CHLRE_05g233305v5, Uncharacterized protein in Chlamydomonas reinhardtii

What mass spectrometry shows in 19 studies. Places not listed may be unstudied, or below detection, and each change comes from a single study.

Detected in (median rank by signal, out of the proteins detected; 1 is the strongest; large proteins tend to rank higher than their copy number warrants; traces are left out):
• cultured cells	no. 730 of 2400 (16 studies, middle half 480 to 850)

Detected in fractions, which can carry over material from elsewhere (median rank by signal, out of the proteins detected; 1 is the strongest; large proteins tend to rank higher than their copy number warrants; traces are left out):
• cultured cells, membranes	no. 400 of 1800 (1 study)
• cultured cells, thylakoid membranes	no. 360 of 1300 (1 study)
• cultured cells, thylakoids	no. 640 of 2200 (1 study)